Syntaxin 17 (STX17), Chlorocebus sabaeus

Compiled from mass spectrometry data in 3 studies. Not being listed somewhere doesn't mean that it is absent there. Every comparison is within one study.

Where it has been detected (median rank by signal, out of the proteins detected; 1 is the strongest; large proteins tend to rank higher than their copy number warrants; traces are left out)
• Vero E6 cells  no. 3000 of 5100 (2 studies, 2100 to 3900)
• Vero E6 cells (Chlorocebus sabaeus with Severe acute respiratory syndrome coronavirus 2)  no. 3600 of 6100 (1 study)
• COS-7 cells  no. 4200 of 7900 (1 study)